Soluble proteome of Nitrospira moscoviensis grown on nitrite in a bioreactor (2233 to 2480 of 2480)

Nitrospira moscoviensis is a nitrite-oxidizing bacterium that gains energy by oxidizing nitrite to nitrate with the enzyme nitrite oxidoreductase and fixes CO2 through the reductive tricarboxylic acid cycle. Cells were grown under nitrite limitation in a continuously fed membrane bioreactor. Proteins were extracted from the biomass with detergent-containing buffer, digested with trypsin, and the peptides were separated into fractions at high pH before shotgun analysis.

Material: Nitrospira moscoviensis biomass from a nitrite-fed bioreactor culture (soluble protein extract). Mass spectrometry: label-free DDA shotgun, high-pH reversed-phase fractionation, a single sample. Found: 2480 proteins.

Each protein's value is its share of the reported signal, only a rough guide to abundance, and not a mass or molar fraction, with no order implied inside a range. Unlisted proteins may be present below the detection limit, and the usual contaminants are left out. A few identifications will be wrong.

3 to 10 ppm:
arsR (Arsenical resistance operon repressor); mnmA (tRNA-specific 2-thiouridylase MnmA); NITMOv2_0310 (Putative Manganese transport system periplasmic binding component); NITMOv2_0424 (Uncharacterized protein); NITMOv2_0477 (Putative Dimethylargininase); NITMOv2_0581 (Uncharacterized protein); NITMOv2_0613 (Uncharacterized protein); NITMOv2_1258 (Uncharacterized protein); NITMOv2_1810 (Putative UDP-4-amino-4-deoxy-L-arabinose--oxoglutarate aminotransferase).
NITMOv2_1834 (Putative Cob(II)yrinic acid a c-diamide reductase); NITMOv2_1949 (Lipoprotein); NITMOv2_1966 (Modification methylase XhoI); NITMOv2_1982 (YjbQ family protein); NITMOv2_2696 (Putative Cyanobacterial phytochrome B); NITMOv2_3098 (Uncharacterized protein); NITMOv2_3403 (Putative LmbE-like protein); NITMOv2_3441 (Uncharacterized protein); NITMOv2_3659 (Rhamnogalacturonan lyase domain-containing protein).
NITMOv2_3829 (Putative Blue copper protein (Modular protein)); NITMOv2_4203 (Putative Alkylmercury lyase).

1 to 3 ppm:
aat (Leucyl/phenylalanyl-tRNA--protein transferase); asnB (Asparagine synthetase); cbiG (Uroporphyrin-III C-methyltransferase); cysC (Adenylyl-sulfate kinase); fhuA (Ferrichrome-iron receptor); hypA (Hydrogenase maturation factor HypA); hypF (Carbamoyltransferase); icd (Isocitrate dehydrogenase (NAD(+))); lipA (Lipoyl synthase); macC (Putative ABC transporter permease component Macrolide export permease protein).
mazF (Toxin MazF); mraY (Phospho-N-acetylmuramoyl-pentapeptide-transferase); msrA (Peptide methionine sulfoxide reductase MsrA); mtgA (Biosynthetic peptidoglycan transglycosylase); NITMOv2_0100 (Thioredoxin domain-containing protein); NITMOv2_0107 (Cytochrome P460 domain-containing protein); NITMOv2_0150 (Lipoprotein); NITMOv2_0175 (histidine kinase); NITMOv2_0209 (Outer membrane protein beta-barrel domain-containing protein); NITMOv2_0217 (Peptidase M28 family).
NITMOv2_0312 (DUF2726 domain-containing protein); NITMOv2_0317 (Lipoprotein); NITMOv2_0441 (SnoaL-like domain-containing protein); NITMOv2_0517 (Transcriptional regulator (Modular protein)); NITMOv2_0544 (SAM-dependent methyltransferase); NITMOv2_0588 (Putative FMN reductase); NITMOv2_0632 (YggT family protein); NITMOv2_0994 (Right handed beta helix domain-containing protein); NITMOv2_1019 (Uncharacterized protein); NITMOv2_1033 (Putative ATP dependent transcriptional activator).
NITMOv2_1061 (SpoVT-AbrB domain-containing protein); NITMOv2_1091 (Aminopyrimidine aminohydrolase); NITMOv2_1245 (Putative Type IV pilus assembly protein PilP); NITMOv2_1363 (Uncharacterized protein); NITMOv2_1420 (Plasmid stabilization system); NITMOv2_1479 (Beta-lactamase); NITMOv2_1486 (Putative Histidine kinase); NITMOv2_1498 (Putative Transcriptional regulator); NITMOv2_1499 (VWFA domain-containing protein); NITMOv2_1527 (Lipoprotein).
NITMOv2_1573 (PIN domain-containing protein); NITMOv2_1605 (Putative Xylose isomerase domain protein TIM barrel); NITMOv2_1625 (Putative Cation efflux system protein CzcC); NITMOv2_1632 (Efflux transporter RND family MFP subunit (Modular protein)); NITMOv2_1663 (Type II toxin-antitoxin system RelE/ParE family toxin); NITMOv2_1723 (Uncharacterized protein); NITMOv2_1798 (Asparagine synthetase); NITMOv2_1888 (Endonuclease GajA/Old nuclease/RecF-like AAA domain-containing protein); NITMOv2_1980 (Membrane protein (Modular protein)); NITMOv2_1988 (Major facilitator superfamily MFS_1).
NITMOv2_2020 (HEAT repeat domain-containing protein); NITMOv2_2037 (Alpha/beta hydrolase); NITMOv2_2110 (Putative general secretion pathway protein I); NITMOv2_2114 (General secretion pathway protein M); NITMOv2_2190 (Rhs family protein); NITMOv2_2335 (Uncharacterized protein); NITMOv2_2381 (Oxygen-independent coproporphyrinogen-III oxidase-like protein); NITMOv2_2434 (Peptidyl-prolyl cis-trans isomerase); NITMOv2_2512 (BON domain-containing protein); NITMOv2_2554 (Putative Histidine kinase).
NITMOv2_2556 (histidine kinase); NITMOv2_2601 (Uncharacterized protein); NITMOv2_2658 (Outer membrane lipoprotein, Slp family); NITMOv2_2682 (Putative Histidine kinase); NITMOv2_2731 (Lipoprotein); NITMOv2_2748 (Response regulatory domain-containing protein); NITMOv2_2750 (histidine kinase); NITMOv2_2817 (DUF4142 domain-containing protein); NITMOv2_2885 (Filamentous haemagglutinin FhaB/tRNA nuclease CdiA-like TPS domain-containing protein); NITMOv2_2887 (Putative Surface antigen (D15)).
NITMOv2_2892 (PAS domain S-box protein); NITMOv2_2899 (Vitamin K epoxide reductase); NITMOv2_2902 (Uncharacterized protein); NITMOv2_2954 (Transposase); NITMOv2_2960 (IPT/TIG domain-containing protein); NITMOv2_2984 (Transcriptional activator protein LysR family); NITMOv2_3047 (Putative phage protein Gp37/Gp68); NITMOv2_3083 (Putative Copper-sensing transcriptional repressor csoR); NITMOv2_3188 (Methanolan biosynthesis EpsI domain-containing protein); NITMOv2_3199 (Putative Transcriptional regulator Crp/Fnr family).
NITMOv2_3360 (Uncharacterized protein); NITMOv2_3378 (Putative enzyme); NITMOv2_3392 (Uncharacterized protein); NITMOv2_3395 (Glycosyltransferase subfamily 4-like N-terminal domain-containing protein); NITMOv2_3398 (FemAB-related protein PEP-CTERM system-associated); NITMOv2_3411 (Putative Polysaccharide deacetylase); NITMOv2_3412 (Putative Undecaprenyl-phosphate galactose phosphotransferase RfbP); NITMOv2_3437 (Transporter); NITMOv2_3512 (Putative transcriptional regulator AsnC family); NITMOv2_3526 (Putative Lipopolysaccharide heptosyltransferase II).
NITMOv2_3653 (DUF420 domain-containing protein); NITMOv2_3681 (Glycosyl transferase family 2); NITMOv2_3682 (Glycosyltransferase RgtA/B/C/D-like domain-containing protein); NITMOv2_3710 (Uncharacterized protein); NITMOv2_3713 (Putative ATPase AAA family); NITMOv2_3742 (VanZ-like domain-containing protein); NITMOv2_3747 (Polynucleotide adenylyltransferase region); NITMOv2_3766 (Trypsin-like serine protease); NITMOv2_3768 (Putative ABC transport system permease component); NITMOv2_3778 (Putative Lytic murein transglycosylase).
NITMOv2_3792 (CopG-like ribbon-helix-helix domain-containing protein); NITMOv2_3807 (Uncharacterized protein); NITMOv2_3902 (Putative Histidine kinase); NITMOv2_4043 (Uncharacterized protein); NITMOv2_4075 (Phosphatidylglycerol lysyltransferase C-terminal domain-containing protein); NITMOv2_4076 (Putative Diguanylate cyclase); NITMOv2_4097 (Putative Penicillin-binding protein 1B); NITMOv2_4110 (DNA-3-methyladenine glycosylase I); NITMOv2_4121 (Rhs family protein); NITMOv2_4128 (HhH-GPD domain-containing protein).
NITMOv2_4137 (Putative DeoR-family transcriptional regulator); NITMOv2_4156 (DsrE family protein); NITMOv2_4174 (Putative Soluble lytic murein transglycosylase); NITMOv2_4208 (Putative Nitrite oxidoreductase membrane subunit); NITMOv2_4236 (4-oxalocrotonate tautomerase); NITMOv2_4242 (Sigma-54 factor interaction domain-containing protein); NITMOv2_4243 (Alkyl hydroperoxide reductase AhpD); NITMOv2_4279 (Putative Transposon Tn7 transposition protein TnsB); NITMOv2_4281 (HTH cro/C1-type domain-containing protein); NITMOv2_4283 (Maf-like protein NITMOv2_4283).
NITMOv2_4334 (Hybrid sensor histidine kinase); NITMOv2_4439 (Putative Peptidase M); NITMOv2_4460 (VTT domain-containing protein); NITMOv2_4482 (YlxP-like protein); NITMOv2_4536 (Sigma54 dependent transcriptional regulator); NITMOv2_4583 (Putative Methyltransferase); NITMOv2_4660 (Putative Exopolyphosphatase); NITMOv2_4682 (Uncharacterized protein); NITMOv2_4759 (Secreted protein); NITMOv2_4776 (Putative Phosphatidylinositol alpha-mannosyltransferase).
NITMOv2_4839 (Uncharacterized protein); NITMOv2_4850 (Putative Carboxylesterase); NITMOv2_4854 (Putative NADH-quinone oxidoreductase subunit L); nuoJ (NADH-quinone oxidoreductase membrane subunit J); oliA (Oligopeptide transporter); prmC (Release factor glutamine methyltransferase); rcp (Response regulator rcp1); recJ (Single-stranded-DNA-specific exonuclease RecJ); ribD (Riboflavin biosynthesis protein RibD); rlmL (Ribosomal RNA large subunit methyltransferase L).
rnpA (Ribonuclease P protein component); silA (Putative cation efflux system protein SilA); surE (5'-nucleotidase SurE); thiL (Thiamine-monophosphate kinase); tmk (Thymidylate kinase); truA (tRNA pseudouridine synthase A); yaeJ (Peptide chain release factor class I); yfnA (Putative amino acid permease YfnA); ylyB (Pseudouridine synthase); zwf4 (Glucose-6-phosphate 1-dehydrogenase).

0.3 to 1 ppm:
bioD (ATP-dependent dethiobiotin synthetase BioD); ctpF (Putative cation-transporting ATPase F); desC (Fatty acid desaturase type 1); NITMOv2_0133 (Sulfatase-modifying factor enzyme-like domain-containing protein); NITMOv2_0177 (Putative Haloacid dehalogenase superfamily hydrolase subfamily IB PSPase-like); NITMOv2_0248 (DUF502 domain-containing protein); NITMOv2_0278 (L,D-TPase catalytic domain-containing protein); NITMOv2_0383 (Response regulator CheY-like); NITMOv2_0484 (Ca2+/Na+ antiporter); NITMOv2_0530 (Putative tRNA-processing ribonuclease BN); NITMOv2_0914 (ABC transporter permease component putative Fe3+ transport system); NITMOv2_0935 (GIY-YIG domain-containing protein); NITMOv2_1003 (Glycosyl transferase family 2); NITMOv2_1012 (DUF3047 domain-containing protein); NITMOv2_1292 (Uncharacterized protein); NITMOv2_1324 (DUF393 domain-containing protein); NITMOv2_1398 (Uncharacterized protein); NITMOv2_1460 (Type I restriction-modification system DNA specificity subunit); NITMOv2_1667 (DNA-binding transcriptional activator formate sensing); NITMOv2_1715 (Methyltransferase ubiE family); NITMOv2_1752 (ABC transporter ATP-binding protein).
NITMOv2_1783 (Putative Competence protein ComEC/Rec2 related protein); NITMOv2_1807 (Polymerase/histidinol phosphatase N-terminal domain-containing protein); NITMOv2_1878 (Uncharacterized protein); NITMOv2_1952 (Putative Ap4A phosphorylase II); NITMOv2_1994 (Uncharacterized protein); NITMOv2_2111 (Type II secretion system protein J); NITMOv2_2165 (Oxidoreductase domain protein); NITMOv2_2175 (Flagellin); NITMOv2_2306 (DUF4359 domain-containing protein); NITMOv2_2373 (Sulfatase-modifying factor enzyme-like domain-containing protein); NITMOv2_2453 (Putative Asparagine synthase (Glutamine-hydrolyzing)); NITMOv2_2509 (Putative Glycosyl transferase group 1); NITMOv2_2920 (Putative Secretion protein HlyD); NITMOv2_3005 (UPF0753 protein NITMOv2_3005); NITMOv2_3189 (Phospholipase/carboxylesterase/thioesterase domain-containing protein); NITMOv2_3201 (Outer membrane protein beta-barrel domain-containing protein); NITMOv2_3216 (HTH luxR-type domain-containing protein); NITMOv2_3254 (UPF0753 protein NITMOv2_3254); NITMOv2_3447 (Putative TonB-dependent siderophore receptor); NITMOv2_3459 (Cobalamin synthesis protein P47K); NITMOv2_3579 (Putative Ribonuclease Z).
NITMOv2_3616 (PDZ domain-containing protein); NITMOv2_3843 (Aminoglycoside phosphotransferase domain-containing protein); NITMOv2_3907 (Putative Sodium/calcium antiporter); NITMOv2_4030 (Sigma54 dependent transcriptional regulator); NITMOv2_4082 (Uncharacterized protein); NITMOv2_4210 (Uncharacterized protein); NITMOv2_4253 (Putative Mercuric reductase); NITMOv2_4256 (Putative Transcriptional regulator); NITMOv2_4359 (Beta protein); NITMOv2_4431 (Putative ABC-type transport system ATPase and permease component); NITMOv2_4521 (Putative beta-phosphoglucomutase); NITMOv2_4567 (Putative RNA polymerase sigma-E factor); NITMOv2_4734 (CYTH and CHAD domain-containing protein); NITMOv2_4748 (Plasmid stabilization system); NITMOv2_4763 (Porin); NITMOv2_4775 (Asparagine synthetase); NITMOv2_4792 (TonB C-terminal domain-containing protein); nuoN (NADH-quinone oxidoreductase subunit N); pilT (Twitching motility protein); xerD (Tyrosine recombinase XerD); xfp (D-xylulose 5-phosphate/D-fructose 6-phosphate phosphoketolase).
ybeY (Endoribonuclease YbeY).

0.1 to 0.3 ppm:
NITMOv2_0054 (Metallo-beta-lactamase domain-containing protein); NITMOv2_0068 (Putative Acyl-CoA dehydrogenase); NITMOv2_1010 (VTT domain-containing protein); NITMOv2_1431 (Secondary thiamine-phosphate synthase enzyme); NITMOv2_1485 (Uncharacterized protein); NITMOv2_1606 (Adenosylcobinamide amidohydrolase); NITMOv2_1802 (Class I SAM-dependent methyltransferase); NITMOv2_2430 (Uncharacterized protein); NITMOv2_2508 (Uncharacterized protein); NITMOv2_3251 (Putative Sugar transporter of the major facilitator superfamily); NITMOv2_3950 (Putative Cytochrome c (Modular protein)); NITMOv2_4027 (Putative Nitrite oxidoreductase beta subunit); NITMOv2_4404 (Putative Histidine kinase); NITMOv2_4537 (Putative Nitrite oxidoreductase beta subunit).